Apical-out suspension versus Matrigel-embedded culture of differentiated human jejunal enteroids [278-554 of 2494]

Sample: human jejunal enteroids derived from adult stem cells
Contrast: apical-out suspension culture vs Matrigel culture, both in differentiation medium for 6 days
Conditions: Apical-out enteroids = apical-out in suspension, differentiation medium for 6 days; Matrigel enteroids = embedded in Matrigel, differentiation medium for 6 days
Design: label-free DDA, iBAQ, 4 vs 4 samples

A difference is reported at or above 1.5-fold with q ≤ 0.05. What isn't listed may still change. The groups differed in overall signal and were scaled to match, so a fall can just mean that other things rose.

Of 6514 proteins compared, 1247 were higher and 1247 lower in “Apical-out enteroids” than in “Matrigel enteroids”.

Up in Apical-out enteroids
UDP-glucuronosyltransferase 2A3 (UGT2A3): 27×, 4/4 agree, q=0.006; Scinderin (SCIN): 26×, 4/4 agree, q=0.004; Annexin A13 (ANXA13): 26×, 4/4 agree, q=0.0009; Protein-arginine deiminase type-2 (PADI2): 26×, 4/4 agree, q=0.002; Aromatic-L-amino-acid decarboxylase (DDC): 26×, 4/4 agree, q=0.0004; Harmonin (USH1C): 26×, 4/4 agree, q=0.001; Interferon-induced protein with tetratricopeptide repeats 3 (IFIT3): 26×, 3/3 agree, q=0.002; E3 ubiquitin-protein ligase ARIH2 (ARIH2): 26×, 4/4 agree, q=0.003; Alanine aminotransferase 1 (GPT): 26×, 3/3 agree, q=0.003; Phospholipid phosphatase 1 (PLPP1): 25×, 2/2 agree, q=0.002; Normal mucosa of esophagus-specific gene 1 protein (NMES1): 25×, 4/4 agree, q=0.0002; Angiotensin-converting enzyme 2 (ACE2): 24×, 2/2 agree, q=0.006; N-acyl-aromatic-L-amino acid amidohydrolase (carboxylate-forming) (ACY3): 24×, 4/4 agree, q=0.0003; Beta-1,3-galactosyl-O-glycosyl-glycoprotein beta-1,6-N-acetylglucosaminyltransferase (GCNT1): 24×, 3/3 agree, q=0.002; Tsukushi (TSKU): 23×, 3/3 agree, q=0.005; Ribokinase (RBKS): 23×, 4/4 agree, q=0.002; Probable ATP-dependent RNA helicase DDX60 (DDX60): 22×, 4/4 agree, q=0.003; Phospholipase ABHD3 (ABHD3): 22×, 4/4 agree, q=0.0008; Receptor-type tyrosine-protein phosphatase H (PTPRH): 22×, 4/4 agree, q=0.001; Ubiquitin-like protein ISG15 (ISG15): 22×, 3/3 agree, q=0.002; Tapasin-related protein (TAPBPL): 22×, 4/4 agree, q=0.0003; Apolipoprotein A-I (APOA1): 22×, 4/4 agree, q=0.05; Biotinidase (BTD): 21×, 4/4 agree, q=0.0008; Mucin-13 (MUC13): 21×, 4/4 agree, q=0.0003; Apolipoprotein C-III (APOC3): 20×, 3/3 agree, q=0.01; Unconventional myosin-Ia (MYO1A): 20×, 4/4 agree, q=0.0003; Zinc finger protein 316 (ZNF316): 20×, 2/2 agree, q=0.008; Keratin, type I cytoskeletal 20 (KRT20): 20×, 4/4 agree, q=0.0006; Butyrophilin-like protein 8 (BTNL8): 19×, 2/2 agree, q=0.02.
Xanthine dehydrogenase/oxidase (XDH): 19×, 4/4 agree, q=0.002; Phosphatidate phosphatase LPIN3 (LPIN3): 19×, 4/4 agree, q=0.009; Unconventional myosin-XVB (MYO15B): 18×, 4/4 agree, q=0.0009; Cyclic GMP-AMP phosphodiesterase SMPDL3A (SMPDL3A): 18×, 4/4 agree, q=0.0004; Bifunctional epoxide hydrolase 2 (EPHX2): 18×, 4/4 agree, q=0.0002; Zinc transporter ZIP4 (SLC39A4): 17×, 3/3 agree, q=0.005; N-sulphoglucosamine sulphohydrolase (SGSH): 17×, 3/3 agree, q=0.007; DENN domain-containing protein 1A (DENND1A): 17×, 3/3 agree, q=0.004; Atlastin-1 (ATL1): 17×, 3/3 agree, q=0.02; Angiopoietin-related protein 4 (ANGPTL4): 16×, 4/4 agree, q=0.002; Diamine oxidase [copper-containing] (AOC1): 16×, 4/4 agree, q=0.0002; Synaptopodin (SYNPO): 16×, 4/4 agree, q=0.004; Stomatin (STOM): 16×, 3/3 agree, q=0.001; Iodotyrosine deiodinase 1 (IYD): 16×, 2/2 agree, q=0.03; Scavenger receptor cysteine-rich domain-containing protein DMBT1 (DMBT1): 15×, 4/4 agree, q=0.0004; Ubiquinone biosynthesis protein COQ9, mitochondrial (COQ9): 15×, 4/4 agree, q=0.009; Guanylate-binding protein 2 (GBP2): 15×, 4/4 agree, q=0.0006; Anoctamin-10 (ANO10): 14×, 4/4 agree, q=0.005; Solute carrier family 2, facilitated glucose transporter member 2 (SLC2A2): 14×, 2/2 agree, q=0.03; Calcium-binding and coiled-coil domain-containing protein 2 (CALCOCO2): 14×, 2/2 agree, q=0.03; Semaphorin-3B (SEMA3B): 13×, 4/4 agree, q=0.003; Ras-related protein Rab-30 (Rab30): 13×, 3/3 agree, q=0.002; Capping protein-inhibiting regulator of actin dynamics (CRACD): 13×, 4/4 agree, q=0.002; Cocaine esterase (CES2): 13×, 4/4 agree, q=0.0002; Arylamine N-acetyltransferase 1 (NAT1): 13×, 4/4 agree, q=0.0004; Cytochrome P450 2C19 (CYP2C19): 13×, 3/3 agree, q=0.01; Latexin (LXN): 13×, 4/4 agree, q=0.01; Transcription intermediary factor 1-alpha (TRIM24): 13×, 4/4 agree, q=0.01; Retinol-binding protein 2 (RBP2): 12×, 4/4 agree, q=0.004.
Cytosolic 5'-nucleotidase 3A (NT5C3A): 12×, 4/4 agree, q=0.0008; Syntenin-2 (SDCBP2): 12×, 4/4 agree, q=0.01; UDP-glucuronosyltransferase 1A10 (UGT1A10): 12×, 4/4 agree, q=0.001; Carbonic anhydrase 13 (CA13): 12×, 4/4 agree, q=0.03; Serine/threonine-protein kinase 17B (STK17B): 12×, 4/4 agree, q=0.001; Bcl-2-like protein 15 (BCL2L15): 12×, 4/4 agree, q=0.0003; TBC1 domain family member 2A (TBC1D2): 11×, 4/4 agree, q=0.003; Dehydrogenase/reductase SDR family member 11 (DHRS11): 11×, 4/4 agree, q=0.0005; Aldehyde dehydrogenase 1A1 (ALDH1A1): 11×, 4/4 agree, q=0.0007; Caspase-10 (CASP10): 11×, 4/4 agree, q=0.0009; Band 4.1-like protein 3 (EPB41L3): 11×, 4/4 agree, q=0.0004; Signal-induced proliferation-associated 1-like protein 3 (SIPA1L3): 11×, 4/4 agree, q=0.006; Receptor-type tyrosine-protein phosphatase F (PTPRF): 11×, 4/4 agree, q=0.0008; Beta-1,4-galactosyltransferase 4 (B4GALT4): 11×, 4/4 agree, q=0.001; Clarin-3 (CLRN3): 11×, 3/3 agree, q=0.006; Carbonyl reductase [NADPH] 1 (CBR1): 10×, 4/4 agree, q=0.0002; Argininosuccinate synthase (ASS1): 10×, 4/4 agree, q=0.002; Calmodulin-like protein 4 (CALML4): 10×, 4/4 agree, q=0.007; Tripartite motif-containing protein 14 (TRIM14): 10×, 4/4 agree, q=0.001; Ankyrin repeat and SAM domain-containing protein 4B (ANKS4B): 9.9×, 4/4 agree, q=0.003; Peroxisomal carnitine O-octanoyltransferase (CROT): 9.8×, 4/4 agree, q=0.001; Serine/threonine-protein kinase MRCK alpha (CDC42BPA): 9.7×, 4/4 agree, q=0.0006; Beta-1,3-galactosyltransferase 5 (B3GALT5): 9.7×, 4/4 agree, q=0.001; NADH dehydrogenase [ubiquinone] 1 alpha subcomplex subunit 3 (NDUFA3): 9.7×, 4/4 agree, q=0.02; Unconventional myosin-VIIb (MYO7B): 9.6×, 4/4 agree, q=0.0003; Phosphoenolpyruvate carboxykinase, cytosolic [GTP] (PCK1): 9.4×, 4/4 agree, q=0.0004; Ornithine transcarbamylase, mitochondrial (OTC): 9.3×, 4/4 agree, q=0.01; Proprotein convertase subtilisin/kexin type 5 (PCSK5): 9.3×, 4/4 agree, q=0.002; UDP-glucuronosyltransferase 1A1 (UGT1A1): 9.3×, 4/4 agree, q=0.004.
Arginase-2, mitochondrial (ARG2): 9.3×, 4/4 agree, q=0.003; HLA class II histocompatibility antigen gamma chain (CD74): 9.1×, 4/4 agree, q=0.006; Group XIIB secretory phospholipase A2-like protein (PLA2G12B): 8.8×, 2/2 agree, q=0.01; Bifunctional methylenetetrahydrofolate dehydrogenase/cyclohydrolase, mitochondrial (MTHFD2): 8.8×, 4/4 agree, q=0.002; Myotubularin-related protein 11 (MTMR11): 8.7×, 2/2 agree, q=0.02; Receptor expression-enhancing protein 6 (REEP6): 8.7×, 4/4 agree, q=0.0004; Glycerophosphocholine phosphodiesterase GPCPD1 (GPCPD1): 8.7×, 3/3 agree, q=0.004; Beta-1,4-mannosyl-glycoprotein 4-beta-N-acetylglucosaminyltransferase (MGAT3): 8.6×, 4/4 agree, q=0.007; Dipeptidyl peptidase 4 (DPP4): 8.6×, 4/4 agree, q=0.0002; Tumor necrosis factor alpha-induced protein 2 (TNFAIP2): 8.6×, 4/4 agree, q=0.004; Apolipoprotein L2 (APOL2): 8.5×, 4/4 agree, q=0.009; Diacylglycerol kinase theta (DGKQ): 8.5×, 4/4 agree, q=0.01; Sulfotransferase 1A3 (SULT1A3/SULT1A4): 8.4×, 4/4 agree, q=0.0003; Tyrosine-protein kinase Yes (YES1): 8.3×, 4/4 agree, q=0.009; Sulfotransferase 1A1 (SULT1A1): 8.3×, 4/4 agree, q=0.004; Phosphatidate phosphatase LPIN2 (LPIN2): 8.3×, 3/3 agree, q=0.02; Mitochondrial carnitine/acylcarnitine carrier protein (SLC25A20): 8.2×, 4/4 agree, q=0.0008; Maestro heat-like repeat-containing protein family member 6 (MROH6): 8.2×, 3/3 agree, q=0.005; Visinin-like protein 1 (Vsnl1): 8.2×, 3/3 agree, q=0.007; Proton-coupled folate transporter (SLC46A1): 8.2×, 2/2 agree, q=0.008; Shiftless antiviral inhibitor of ribosomal frameshifting protein (SHFL): 8.1×, 3/3 agree, q=0.01; Probable gluconokinase (IDNK): 8.1×, 4/4 agree, q=0.003; Protein FAM13A (FAM13A): 7.9×, 3/3 agree, q=0.02; Aldo-keto reductase family 1 member C3 (AKR1C3): 7.8×, 4/4 agree, q=0.0003; NAD-dependent protein deacetylase sirtuin-2 (SIRT2): 7.8×, 4/4 agree, q=0.004; Caspase-7 (CASP7): 7.8×, 4/4 agree, q=0.001; Procathepsin L (CTSL): 7.8×, 2/2 agree, q=0.02.

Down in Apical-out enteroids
tRNA (34-2'-O)-methyltransferase regulator WDR6 (WDR6): 8.9×, 4/4 agree, q=0.002; Beta-catenin-interacting protein 1 (CTNNBIP1): 8.8×, 3/3 agree, q=0.002; Nuclear receptor 2C2-associated protein (NR2C2AP): 8.8×, 4/4 agree, q=0.005; Epithelial-stromal interaction protein 1 (EPSTI1): 8.8×, 2/2 agree, q=0.03; Regenerating islet-derived protein 3-alpha (REG3A): 8.7×, 3/3 agree, q=0.008; DNA polymerase delta subunit 2 (POLD2): 8.6×, 4/4 agree, q=0.001; Integrin beta-5 (ITGB5): 8.6×, 3/3 agree, q=0.01; Thymidylate kinase (DTYMK): 8.6×, 4/4 agree, q=0.001; Kallikrein-10 (KLK10): 8.5×, 4/4 agree, q=0.02; Replication factor C subunit 5 (RFC5): 8.5×, 4/4 agree, q=0.001.
Polypeptide N-acetylgalactosaminyltransferase 5 (GALNT5): 8.5×, 4/4 agree, q=0.007; Neutral amino acid transporter B(0) (SLC1A5): 8.4×, 4/4 agree, q=0.0003; DNA-3-methyladenine glycosylase (MPG): 8.4×, 4/4 agree, q=0.002; Stearoyl-CoA desaturase (SCD): 8.4×, 4/4 agree, q=0.004; Protein NEDD1 (NEDD1): 8.4×, 3/3 agree, q=0.008; Metastasis-associated protein MTA1 (MTA1): 8.4×, 4/4 agree, q=0.002; Sphingosine-1-phosphate transporter SPNS2 (SPNS2): 8.3×, 3/3 agree, q=0.004; Trefoil factor 3 (TFF3): 8.2×, 4/4 agree, q=0.001; EH domain-binding protein 1 (EHBP1): 8×, 4/4 agree, q=0.006; Protein AHNAK2 (AHNAK2): 7.9×, 4/4 agree, q=0.002.
Rho GTPase-activating protein 8 (ARHGAP8): 7.8×, 4/4 agree, q=0.001; Semaphorin-4B (SEMA4B): 7.8×, 4/4 agree, q=0.003; Gem-associated protein 2 (GEMIN2): 7.7×, 3/3 agree, q=0.007; Nucleosome-remodeling factor subunit BPTF (BPTF): 7.7×, 4/4 agree, q=0.006; Tetraspanin-6 (TSPAN6): 7.7×, 4/4 agree, q=0.002; Centrosomal protein of 170 kDa (CEP170): 7.6×, 3/3 agree, q=0.02; PRA1 family protein 2 (PRAF2): 7.6×, 3/3 agree, q=0.002; U3 small nucleolar RNA-associated protein 14 homolog A (UTP14A): 7.5×, 4/4 agree, q=0.001; Ribonuclease H2 subunit C (RNASEH2C): 7.5×, 2/2 agree, q=0.007; Ras-related protein Rab-3B (RAB3B): 7.5×, 3/3 agree, q=0.007.
5'-nucleotidase domain-containing protein 2 (NT5DC2): 7.4×, 3/3 agree, q=0.003; Tissue factor (F3): 7.4×, 2/2 agree, q=0.02; Amyloid-beta precursor protein (APP): 7.4×, 4/4 agree, q=0.002; Phosphoglucomutase-like protein 5 (PGM5): 7.4×, 2/2 agree, q=0.02; S1 RNA-binding domain-containing protein 1 (SRBD1): 7.4×, 4/4 agree, q=0.002; Nucleus accumbens-associated protein 1 (NACC1): 7.4×, 4/4 agree, q=0.001; Core-binding factor subunit beta (CBFB): 7.3×, 3/3 agree, q=0.004; rRNA methyltransferase 3, mitochondrial (MRM3): 7.2×, 4/4 agree, q=0.009; Proton-transporting V-type ATPase complex assembly regulator TMEM9 (TMEM9): 7.2×, 4/4 agree, q=0.005; Ephrin type-A receptor 1 (EPHA1): 7.2×, 4/4 agree, q=0.005.
RCC1 domain-containing protein 1 (RCCD1): 7.1×, 3/3 agree, q=0.01; One cut domain family member 3 (ONECUT3): 7.1×, 3/3 agree, q=0.005; Serine/threonine-protein kinase/endoribonuclease IRE2 (ERN2): 7.1×, 4/4 agree, q=0.002; Prolyl 3-hydroxylase 1 (P3H1): 7×, 4/4 agree, q=0.001; Nucleolar complex protein 4 homolog (NOC4L): 7×, 4/4 agree, q=0.0007; Protein CREG1 (CREG1): 7×, 4/4 agree, q=0.01; WD repeat-containing protein 54 (WDR54): 7×, 2/2 agree, q=0.006; Pre-rRNA-processing protein TSR1 homolog (TSR1): 7×, 4/4 agree, q=0.004; Activity-dependent neuroprotector homeobox protein (ADNP): 7×, 4/4 agree, q=0.002; MARCKS-related protein (MARCKSL1): 6.9×, 4/4 agree, q=0.001.
Condensin complex subunit 1 (NCAPD2): 6.9×, 4/4 agree, q=0.02; Helicase-like transcription factor (HLTF): 6.9×, 4/4 agree, q=0.02; Replication protein A 14 kDa subunit (RPA3): 6.9×, 4/4 agree, q=0.006; Phospholipid scramblase 3 (PLSCR3): 6.9×, 4/4 agree, q=0.002; Pseudouridylate synthase 7 homolog (PUS7): 6.8×, 4/4 agree, q=0.001; Leucine-rich repeat and calponin homology domain-containing protein 1 (LRCH1): 6.7×, 4/4 agree, q=0.003; DNA mismatch repair protein Msh6 (MSH6): 6.7×, 4/4 agree, q=0.001; Guanine nucleotide-binding protein G(I)/G(S)/G(O) subunit gamma-5 (GNG5): 6.7×, 4/4 agree, q=0.008; ATP-dependent RNA helicase DDX50 (DDX50): 6.6×, 4/4 agree, q=0.002; Replication factor C subunit 4 (RFC4): 6.6×, 4/4 agree, q=0.001.
Replication factor C subunit 3 (RFC3): 6.6×, 4/4 agree, q=0.001; Chromatin accessibility complex protein 1 (CHRAC1): 6.6×, 4/4 agree, q=0.004; Olfactomedin-4 (OLFM4): 6.5×, 4/4 agree, q=0.008; BAG family molecular chaperone regulator 2 (BAG2): 6.5×, 4/4 agree, q=0.001; Serine/threonine-protein kinase VRK1 (VRK1): 6.4×, 4/4 agree, q=0.007; Matrix metalloproteinase-15 (MMP15): 6.4×, 2/2 agree, q=0.01; Protein KTI12 homolog (KTI12): 6.4×, 3/3 agree, q=0.01; Polyhomeotic-like protein 2 (PHC2): 6.3×, 4/4 agree, q=0.002; Spectrin beta chain, non-erythrocytic 2 (SPTBN2): 6.3×, 4/4 agree, q=0.02; Lanosterol 14-alpha demethylase (CYP51A1): 6.3×, 4/4 agree, q=0.001.
WD repeat-containing protein 74 (WDR74): 6.3×, 4/4 agree, q=0.02; DnaJ homolog subfamily C member 2 (DNAJC2): 6.2×, 4/4 agree, q=0.01; Zinc finger MYM-type protein 3 (ZMYM3): 6.2×, 3/3 agree, q=0.02; Docking protein 1 (DOK1): 6.1×, 3/3 agree, q=0.04; ADP-ribosylation factor-binding protein GGA2 (GGA2): 6.1×, 4/4 agree, q=0.002; Nucleolar protein 6 (NOL6): 6×, 4/4 agree, q=0.002; PIH1 domain-containing protein 1 (PIH1D1): 6×, 4/4 agree, q=0.002; Endothelial protein C receptor (PROCR): 6×, 4/4 agree, q=0.004; Deoxynucleotidyltransferase terminal-interacting protein 1 (DNTTIP1): 5.9×, 4/4 agree, q=0.004; Cell adhesion molecule 4 (CADM4): 5.9×, 4/4 agree, q=0.01.
Nuclear autoantigenic sperm protein (NASP): 5.9×, 4/4 agree, q=0.0009; Neutrophil gelatinase-associated lipocalin (LCN2): 5.9×, 4/4 agree, q=0.002; WD repeat-containing protein 43 (WDR43): 5.9×, 4/4 agree, q=0.002; Tetraspanin-14 (TSPAN14): 5.9×, 4/4 agree, q=0.004; Mpv17-like protein 2 (MPV17L2): 5.8×, 4/4 agree, q=0.006; Probable ATP-dependent RNA helicase DDX10 (DDX10): 5.8×, 4/4 agree, q=0.002; Enoyl-[acyl-carrier-protein] reductase, mitochondrial (MECR): 5.8×, 4/4 agree, q=0.001; Ubiquitin carboxyl-terminal hydrolase 48 (USP48): 5.7×, 4/4 agree, q=0.002; Volume-regulated anion channel subunit LRRC8A (LRRC8A): 5.7×, 4/4 agree, q=0.003; Thioredoxin-interacting protein (TXNIP): 5.7×, 4/4 agree, q=0.0008.
Glutamate-rich protein 1 (ERICH1): 5.7×, 2/2 agree, q=0.03; tRNA (guanosine(18)-2'-O)-methyltransferase TARBP1 (TARBP1): 5.7×, 4/4 agree, q=0.008; Nucleolus and neural progenitor protein (NEPRO): 5.6×, 3/3 agree, q=0.009; Histone H3.1 (H3c1): 5.6×, 4/4 agree, q=0.04; Prominin-2 (PROM2): 5.6×, 4/4 agree, q=0.005; Protein arginine N-methyltransferase 3 (PRMT3): 5.6×, 2/2 agree, q=0.03; Rho guanine nucleotide exchange factor 2 (ARHGEF2): 5.5×, 4/4 agree, q=0.003; Gem-associated protein 5 (GEMIN5): 5.5×, 4/4 agree, q=0.005; Zinc finger protein 511 (ZNF511): 5.5×, 4/4 agree, q=0.01; Interferon regulatory factor 2-binding protein 2 (IRF2BP2): 5.5×, 4/4 agree, q=0.001.
Hepatocyte growth factor receptor (MET): 5.5×, 4/4 agree, q=0.02; Nuclear nucleic acid-binding protein C1D (C1D): 5.4×, 3/3 agree, q=0.007; Guanine nucleotide-binding protein G(I)/G(S)/G(O) subunit gamma-10 (GNG10): 5.4×, 4/4 agree, q=0.0005; Midasin (MDN1): 5.4×, 4/4 agree, q=0.009; Bcl-2-like protein 1 (Bcl2l1): 5.3×, 4/4 agree, q=0.001; WD repeat-containing protein 36 (WDR36): 5.3×, 4/4 agree, q=0.002; Queuine tRNA-ribosyltransferase accessory subunit 2 (QTRT2): 5.3×, 4/4 agree, q=0.01; Rap guanine nucleotide exchange factor 6 (RAPGEF6): 5.3×, 4/4 agree, q=0.007; Mitochondrial import receptor subunit TOM34 (TOMM34): 5.3×, 4/4 agree, q=0.005; Large ribosomal subunit protein eL36 (RPL36): 5.3×, 4/4 agree, q=0.001.
Syntaxin-binding protein 1 (STXBP1): 5.2×, 4/4 agree, q=0.005; Cullin-7 (CUL7): 5.2×, 4/4 agree, q=0.004; Pyrroline-5-carboxylate reductase 2 (PYCR2): 5.2×, 4/4 agree, q=0.0008.

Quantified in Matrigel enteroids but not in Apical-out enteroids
Melanoma-associated antigen D1 (MAGED1): 4/4 replicates; Protein-arginine deiminase type-1 (PADI1): 4/4 replicates; Non-structural maintenance of chromosomes element 1 homolog (NSMCE1): 4/4 replicates; Protein Aster-A (GRAMD1A): 4/4 replicates; Voltage-gated hydrogen channel 1 (HVCN1): 4/4 replicates; DNA polymerase epsilon subunit 2 (POLE2): 4/4 replicates; DNA-directed RNA polymerase I subunit RPA49 (POLR1E): 4/4 replicates; SPARC-related modular calcium-binding protein 2 (SMOC2): 4/4 replicates.
ATR-interacting protein (ATRIP): 4/4 replicates; Ubiquitin-associated and SH3 domain-containing protein B (UBASH3B): 4/4 replicates; Potassium voltage-gated channel subfamily KQT member 1 (KCNQ1): 4/4 replicates; Zinc transporter ZIP10 (SLC39A10): 4/4 replicates; Lymphoid-specific helicase (HELLS): 4/4 replicates; SWI/SNF-related matrix-associated actin-dependent regulator of chromatin subfamily A containing DEAD/H box 1 (SMARCAD1): 4/4 replicates; Protein prenyltransferase alpha subunit repeat-containing protein 1 (PTAR1): 4/4 replicates; DNA-directed RNA polymerase III subunit RPC5 (POLR3E): 4/4 replicates.
LisH domain-containing protein ARMC9 (ARMC9): 4/4 replicates; S-adenosylmethionine decarboxylase proenzyme (AMD1): 4/4 replicates; Prolyl 3-hydroxylase OGFOD1 (OGFOD1): 4/4 replicates; Endoplasmic reticulum protein SC65 (P3h4): 4/4 replicates; Histone acetyltransferase KAT2A (Kat2a): 4/4 replicates; Centrosomal protein of 76 kDa (CEP76): 4/4 replicates; Activating transcription factor 7-interacting protein 1 (ATF7IP): 4/4 replicates; Histone-lysine N-methyltransferase EZH2 (EZH2): 4/4 replicates.
Condensin-2 complex subunit D3 (NCAPD3): 4/4 replicates; Rab-like protein 2A (Rabl2): 4/4 replicates; WD repeat-containing protein 62 (WDR62): 4/4 replicates; Caspase recruitment domain-containing protein 11 (CARD11): 4/4 replicates; Kinetochore protein NDC80 homolog (NDC80): 4/4 replicates; Protein bicaudal D homolog 2 (BICD2): 4/4 replicates; Targeting protein for Xklp2 (TPX2): 4/4 replicates; Leucine-rich repeats and immunoglobulin-like domains protein 1 (LRIG1): 4/4 replicates.
Tetratricopeptide repeat protein 12 (TTC12): 4/4 replicates; G patch domain-containing protein 4 (GPATCH4): 4/4 replicates; Coiled-coil domain-containing protein 71 (CCDC71): 4/4 replicates; Inner centromere protein (INCENP): 4/4 replicates; Complement factor I (CFI): 4/4 replicates; KAT8 regulatory NSL complex subunit 3 (KANSL3): 4/4 replicates; Intraflagellar transport protein 140 homolog (IFT140): 4/4 replicates; Fanconi anemia core complex-associated protein 100 (FAAP100): 4/4 replicates.
CD109 antigen (CD109): 4/4 replicates; Chromodomain-helicase-DNA-binding protein 8 (CHD8): 4/4 replicates; Maternal embryonic leucine zipper kinase (MELK): 4/4 replicates; Doublecortin domain-containing protein 2 (DCDC2): 4/4 replicates; N-acetylglucosamine-1-phosphotransferase subunits alpha/beta (GNPTAB): 4/4 replicates; Chromosome-associated kinesin KIF4A (KIF4A): 4/4 replicates; Citron Rho-interacting kinase (CIT): 4/4 replicates; Transcription initiation factor TFIID subunit 2 (Taf2): 4/4 replicates.
Tetranectin (CLEC3B): 4/4 replicates; Transcription termination factor 2 (TTF2): 4/4 replicates.